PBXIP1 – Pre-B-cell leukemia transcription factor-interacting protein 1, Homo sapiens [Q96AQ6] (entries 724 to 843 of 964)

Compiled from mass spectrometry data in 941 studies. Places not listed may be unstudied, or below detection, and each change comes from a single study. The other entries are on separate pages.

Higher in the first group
- induced hepatocytes vs iPSCs, both control — induced hepatocytes differentiated from human iPSCs in culture vs human induced pluripotent stem cells — 2.1-fold (n=5)
- Ngn2-induced neurons (18 days) vs hiPSCs — human hiPSC-derived Ngn2-induced neurons vs human hiPSCs — 1.7-fold (n=2)
- day 1 vs day 0 of neuronal differentiation — H9 human embryonic stem cells differentiating into induced neurons by NGN2 induction — 1.4-fold (n=2)
- day 2 vs day 0 of neuronal differentiation — H9 human embryonic stem cells differentiating into induced neurons by NGN2 induction — 2.1-fold (n=2)
- day 4 vs day 0 of neuronal differentiation — H9 human embryonic stem cells differentiating into induced neurons by NGN2 induction — 1.8-fold (n=2)
- day 6 vs day 0 of neuronal differentiation — H9 human embryonic stem cells differentiating into induced neurons by NGN2 induction — 1.5-fold (n=2); this study has 6 more such comparisons
- ATG12 knockout vs wild type — human H9 embryonic stem cell-derived induced neurons at day 20 of differentiation — 2-fold (n=4)
- day 60 vs day 5 of maturation, wild type — human iPSC-derived cardiomyocytes — 3.8-fold (n=3)
- day 17 of differentiation vs day 0 — human induced pluripotent stem cells differentiated into keratinocytes in culture — 2.3-fold (n=5)
- day 3 of neuronal differentiation vs undifferentiated iPSCs — human KOLF2.1J iPSCs differentiated into neurons in culture — 2.5-fold (n=5)
- day 3 vs day 0 of doxycycline-induced NGN3 differentiation — human NGN3-inducible iPSC-derived neurons (NGN3m line) differentiated in culture — 2.1-fold (n=3)
- day 4 of differentiation vs day 0 iPSCs — human Ff-I01 iPSCs differentiated into hepatocyte-like cells in 2D culture — 1.8-fold (n=2)
- day 7 of differentiation vs day 0 iPSCs — human Ff-I01 iPSCs differentiated into hepatocyte-like cells in 2D culture — 3.9-fold (n=3)
- day 9 of differentiation vs day 0 iPSCs — human Ff-I01 iPSCs differentiated into hepatocyte-like cells in 2D culture — 3.4-fold (n=3)
- day 11 of differentiation vs day 0 iPSCs — human Ff-I01 iPSCs differentiated into hepatocyte-like cells in 2D culture — 2.3-fold (n=3); this study has 3 more such comparisons
- pitavastatin (24 h) vs DMSO, in BRAF-inhibitor resistant cells — human K029A melanoma cells — 2.1-fold (n=3)
- pitavastatin (24 h) vs DMSO, in LacZ-expressing cells — chronically BRAF-inhibitor adapted human K029A melanoma cells — 1.7-fold (n=3)
- PMA vs untreated, in SNORD127-inactivated cells — human K562 cells with SNORD127 gene inactivated — 1.7-fold (n=3)
- PMA vs untreated, in SNORD98-inactivated cells — human K562 cells with SNORD98 gene inactivated — 2-fold (n=4)
- ATP6V1E1 knockdown vs non-targeting control — lysosomes isolated by Lyso-IP from human K562 CRISPRi cells (total lysosomal extract) — 2.7-fold (n=3)
- imatinib vs untreated in K562 — human K562 chronic myeloid leukemia cells and their imatinib-resistant derivative ImR — 1.6-fold (n=4)
- 50 µM forskolin (24 h) vs ethanol solvent control — human KGN granulosa tumor cells — 1.5-fold (n=3)
- differentiation day 1 (24 h) vs proliferating myoblasts (day -1) — immortalized human KM155C25 skeletal muscle satellite cells — 2.4-fold (n=3)
- differentiation day 2 (48 h) vs proliferating myoblasts (day -1) — immortalized human KM155C25 skeletal muscle satellite cells — 2.5-fold (n=3)
- differentiation day 3 (72 h) vs proliferating myoblasts (day -1) — immortalized human KM155C25 skeletal muscle satellite cells — 2.3-fold (n=3)
- differentiation day 4 (96 h) vs proliferating myoblasts (day -1) — immortalized human KM155C25 skeletal muscle satellite cells — 2.8-fold (n=3)
- hepatocellular carcinoma tumor vs adjacent non-tumor tissue — liver tissue from patients with hepatocellular carcinoma — 2.2-fold (n=124)
- hepatocellular carcinoma tumor vs matched adjacent non-tumor tissue — liver tissue of hepatocellular carcinoma patients — 1.6-fold (n=8)
- hepatocellular carcinoma tumor vs adjacent non-tumorous liver — immune cell-depleted cell pellets (tumor, hepatocyte and stromal cells) from liver tissue of patients with hepatocellular carcinoma — 5.8-fold (n=29)
- compound T (48 h) vs DMSO — human LNCaP cells — 1.6-fold (n=3)
- TGF-β1 (10 days) vs untreated — human MCF10A cells — 4.1-fold (n=2)
- FGF2 (24 h) vs control — human MCF-7 breast cancer cells — 1.6-fold (n=3)
- STARD7 shRNA knockdown vs control shRNA — human MCF7 breast cancer cells — 3.3-fold (n=3)
- long-term estrogen-deprived (LTED) cells in their own estrogen-free medium vs parental cells in normal medium — human MCF7 breast cancer cells — 1.6-fold (n=3)
- tamoxifen-resistant (TAMR) cells with 4-hydroxytamoxifen vs parental cells in normal medium — human MCF7 breast cancer cells — 1.6-fold (n=3)
- long-term estrogen deprivation vs parental regular medium — human MCF7 breast cancer cells — 1.7-fold (n=3)
- palbociclib (7 days) vs DMSO, in serum-containing medium — human MDA-MB-231 breast cancer cells — 3.7-fold (n=2)
- palbociclib (7 days) vs DMSO, serum-free medium for the last 24 h — human MDA-MB-231 breast cancer cells — 2.7-fold (n=3)
- day 2 vs day 0 of adipogenic induction, no inhibitor — human mesenchymal stem cells during induced adipogenic differentiation — 2.1-fold (n=3)
- JPH203 plus MK-2206 vs JPH203 alone — human MIA PaCa-2 pancreatic cancer cells — 1.3-fold (n=3)
- YKL-06-102 (24 h) vs DMSO — human MM.1S multiple myeloma cells — 1.6-fold (n=2)
- PMA (96 h) vs untreated — human MO3.13 oligodendroglial cell line — 1.9-fold (n=3)
- 100 nM crenolanib vs DMSO control — human MOLM-14 acute myeloid leukemia cells — 1.3-fold (n=3)
- differentiation medium vs proliferation medium — immortalized human skeletal muscle cells (7304.1 line) in differentiation medium vs immortalized human skeletal muscle cells (7304.1 line) in proliferation medium — 8.5-fold (n=3)
- IGF1 supplementation vs none, day 5 of differentiation — primary human myotubes differentiated in culture from skeletal muscle myoblasts in serum-free medium — 1.5-fold (n=4)
- IGF1 supplementation vs none, day 8 of differentiation — primary human myotubes differentiated in culture from skeletal muscle myoblasts in serum-free medium — 1.6-fold (n=4)
- IGF1 supplementation vs none, day 9 of differentiation — primary human myotubes differentiated in culture from skeletal muscle myoblasts in serum-free medium — 1.8-fold (n=4)
- IGF1 supplementation vs none, day 10 of differentiation — primary human myotubes differentiated in culture from skeletal muscle myoblasts in serum-free medium — 1.8-fold (n=4); this study has 2 more such comparisons
- ALKAL2 with lorlatinib vs ALKAL2 alone, 24 h — human NB1 neuroblastoma cells — 1.3-fold (n=2)
- 3 nM carfilzomib (16 h) vs DMSO — human OPM2 multiple myeloma cells — 1.4-fold (n=3)
- RMC-7977 (168 h) vs DMSO — human PANC-1 pancreatic cancer cells — 3.9-fold (n=3)
- acinar cell carcinoma vs normal — formalin-fixed paraffin-embedded pancreas tissue from people — 6.4-fold (n=9)
- pancreatoblastoma vs normal — formalin-fixed paraffin-embedded pancreas tissue from people — 7-fold (n=9)
- pancreatic ductal adenocarcinoma vs normal — formalin-fixed paraffin-embedded pancreas tissue from people — 6-fold (n=9)
- sotorasib plus JWJ-01-306 vs sotorasib alone (3 days) — human pancreatic ductal adenocarcinoma cells — 1.5-fold (n=3)
- JWJ-01-306 (5 days) vs DMSO — human pancreatic ductal adenocarcinoma cells — 2-fold (n=3)
- sotorasib plus JWJ-01-306 vs sotorasib alone (5 days) — human pancreatic ductal adenocarcinoma cells — 1.9-fold (n=3)
- day 59 duct-like organoids vs day 13 pancreatic progenitors — pancreatic cells differentiated in vitro from human embryonic stem cell line HUES8 — 2-fold (n=3)
- 5 uM brequinar (24 h) vs DMSO — human PaTu-8902 pancreatic cancer cells — 1.3-fold (n=3)
- 500 nM brequinar (7 days) vs DMSO — human PaTu-8902 pancreatic cancer cells — 1.6-fold (n=3)
- PC3 prostate cancer cells vs benign RWPE-1 cells, both in MEM — human PC3 prostate cancer cells vs human RWPE-1 benign prostate epithelial cells — 3.6-fold (n=3)
- compound T (48 h) vs DMSO — human PC3 cells — 1.9-fold (n=3)
- day 3 vs day 0 of neuronal induction, 2D culture — human ReNcell neural stem cells differentiated into neurons — 2.8-fold (n=2)
- day 8 vs day 0 of neuronal induction, 2D culture — human ReNcell neural stem cells differentiated into neurons — 3-fold (n=2)
- day 18 vs day 0 of neuronal induction, 2D culture — human ReNcell neural stem cells differentiated into neurons — 3.7-fold (n=2)
- day 3 vs day 0 of neuronal induction, 3D culture — human ReNcell neural stem cells differentiated into neurons — 2.6-fold (n=2); this study has 2 more such comparisons
- palbociclib 6 days vs 2 days — human RPE1 cells arrested in G1 with palbociclib — 1.5-fold (n=3)
- CTCF degradation by IAA (24 h) vs untreated — human SEM B-cell acute lymphoblastic leukemia cells carrying an auxin-inducible degron on CTCF — 1.3-fold (n=3)
- CTCF degradation by IAA (48 h) vs untreated — human SEM B-cell acute lymphoblastic leukemia cells carrying an auxin-inducible degron on CTCF — 1.4-fold (n=3)
- 10 µM TBBPA vs DMSO (8 days) — in vitro differentiated human SGBS adipocytes — 1.5-fold (n=4)
- differentiated vs undifferentiated, wild type — human SH-SY5Y neuroblastoma cells — 1.8-fold (n=3)
- FT671 vs DMSO, undifferentiated — human SH-SY5Y neuroblastoma cells — 2.1-fold (n=3)
- retinoic acid in 10% FBS for 6 days vs undifferentiated — human SH-SY5Y neuroblastoma cells — 4.5-fold (n=3)
- retinoic acid then retinoic acid plus TPA in 10% FBS for 6 days vs undifferentiated — human SH-SY5Y neuroblastoma cells — 7-fold (n=3)
- retinoic acid then retinoic acid plus TPA in 3% FBS for 6 days vs undifferentiated — human SH-SY5Y neuroblastoma cells — 4.6-fold (n=3)
- differentiation for 10 days vs undifferentiated, wild type — human SH-SY5Y neuroblastoma cells — 7-fold (n=3)
- 2 days after wounding vs 1 day after wounding — full-thickness skin biopsies from leg wounds of healthy older adults — 1.4-fold (n=14)
- CDS2 knockout vs control sgRNA — human SK-MEL-2 melanoma cells — 1.5-fold (n=4)
- leiomyosarcoma vs undifferentiated pleomorphic sarcoma — formalin-fixed paraffin-embedded soft tissue sarcoma tumours from patients — 16-fold (n=10)
- FB23-2 (8 µM, 24 h) vs DMSO — patient-derived SU-DIPGXIII diffuse midline glioma cells — 4.3-fold (n=3)
- doxycycline-induced EWSR1-FLI1 knockdown vs untreated — human TC-32 Ewing sarcoma cells with doxycycline-inducible EWSR1-FLI1 shRNA — 1.7-fold (n=3)
- semantic dementia vs non-demented controls — laser-microdissected grey matter of temporal cortex from human post-mortem brain — 3-fold (n=22)
- early-onset Alzheimer's disease vs age-matched cognitively unimpaired younger controls — post-mortem middle temporal lobe grey matter from human donors — 1.8-fold (n=11)
- Sertoli cell only syndrome vs obstructive azoospermia with normal spermatogenesis — formalin-fixed paraffin-embedded testis biopsies from men with azoospermia — 3-fold (n=9)
- 20 nm ammonium gold nanoparticles (15 µg/mL, 24 h) vs untreated — undifferentiated human THP-1 monocytic cells — 1.5-fold (n=3)
- LPS + IFNγ (48 h) vs PBS control — PMA-differentiated human THP-1 macrophages — 4.7-fold (n=4)
- PMA-differentiated M0 macrophages vs undifferentiated THP-1 monocytes — PMA-differentiated human THP-1 macrophages vs human THP-1 cells — 2.8-fold (n=3)
- 2% DMSO vs N2B27 medium without DMSO — human naive pluripotent stem cells differentiated in 2D culture toward trophectoderm — 2.9-fold
- U266 EVs vs MM.1s EVs — extracellular vesicles from human U266 multiple myeloma cells vs extracellular vesicles from human MM.1s multiple myeloma cells — 2.9-fold (n=3)
- TBXT-inhibiting DARPin D4 vs control DARPin E3_5, both with non-targeting sgRNA — human UM-Chor1 chordoma cells expressing Cas9 — 2.2-fold (n=3)
- TBXT-inhibiting DARPin D4 vs control DARPin E3_5, both with IGFBP3 knockout — human UM-Chor1 chordoma cells expressing Cas9 — 1.8-fold (n=3)
- TA shRNA knockdown vs no knockdown, both with doxycycline for 9 days — human WaGa Merkel cell carcinoma cells — 2.7-fold (n=3)
- aging vs control — human WI-38 fibroblast cells — 1.9-fold

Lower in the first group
- 22Rv1 prostate cancer cells vs benign RWPE-1 cells, both in MEM — human 22Rv1 prostate cancer cells vs human RWPE-1 benign prostate epithelial cells — 1.7-fold (n=3)
- auranofin vs untreated control — human A375 melanoma cells — 2-fold (n=3)
- CR-1-31-B (10 nM, 36 h) vs DMSO — BRAF-inhibitor-resistant human A375R melanoma cells selected with PLX4032 — 1.9-fold (n=4)
- influenza A virus infection (18 h) vs mock — human A549 cells — 1.8-fold (n=3)
- SARS-CoV-2 infection (24 h) vs uninfected — human A549-ACE2 cells — 1.4-fold (n=2)
- nsp15 K290A EndoU mutant vs wild-type SARS-CoV-2 (72 h) — human stem cell-derived lung alveolar type II epithelial cells — 1.5-fold (n=3)
- EBV infection (2 days) vs uninfected — primary B cells isolated from human peripheral blood and cultured — 3.6-fold (n=3)
- EBV infection (4 days) vs uninfected — primary B cells isolated from human peripheral blood and cultured — 2.6-fold (n=3)
- EBV infection (7 days) vs uninfected — primary B cells isolated from human peripheral blood and cultured — 1.8-fold (n=3)
- prototypic OROV BeAn infection vs mock — brain organoids derived from human induced pluripotent stem cells — 2.3-fold (n=3)
- novel reassortant OROV infection vs mock — brain organoids derived from human induced pluripotent stem cells — 2.2-fold (n=3)
- RS-35d (20 µM, 24 h) vs DMSO vehicle — human BxPC-3 pancreatic ductal adenocarcinoma cells — quantified only in Control (n=3)
- 3D culture vs 2D culture — human C3A hepatocellular carcinoma cells — 2.5-fold (n=3)
- SARS-CoV-2 infection (24 h) vs mock — human Calu-3 cells — 1.4-fold (n=3)
- alpha variant SARS-CoV-2 (7 days) vs not infected — human Calu-3 lung adenocarcinoma cells — 1.4-fold (n=3)
- development group (neonates and infants) vs children and adults — brain microvessels isolated from post-mortem human cortex — 2-fold (n=10)
- interferon gamma (600 ng/ml, 48 h) vs DMSO vehicle control — colorectal cancer patient-derived organoid cells expanded in culture — 2.4-fold (n=3)
- cortical organoids (IDMA medium) vs undifferentiated iPSCs — 10-week cortical organoids differentiated from human induced pluripotent stem cells vs human induced pluripotent stem cells (UCLiOO017-A-1 line) — 1.7-fold (n=3)
- Toxoplasma gondii infection vs uninfected — cultured human cells — quantified only in uninfected (n=6)
- Torin plus CK2 inhibitor vs Torin alone — cultured human cells (FamB set) — 1.3-fold (n=4)
- 14 days of differentiation (PBS) vs undifferentiated — human neural stem cells differentiated in culture for 14 days vs human neural stem cells in culture — 1.7-fold (n=3)
- DAP5 shRNA knockdown vs non-targeting shRNA — human H9 embryonic stem cells grown on Matrigel after passage on mouse feeder fibroblasts — 1.7-fold (n=4)
- BRG1 knockout after 8 months vs early time point — human HCT116 colorectal cancer cells — 1.6-fold (n=2)
- Barth syndrome vs non-failing donors — left ventricular heart tissue of humans — 1.7-fold (n=13)
- cysteine-free vs cysteine-containing medium, LRRC58 siRNA — human HEK293T cells — 1.8-fold (n=3)
- high-dose deoxynivalenol vs DMSO vehicle — differentiated human HepaRG hepatocyte-like cells — quantified only in DMSO control (n=4)
- CD44 siRNA knockdown vs control — human Hs578T breast cancer cells — 1.3-fold (n=3)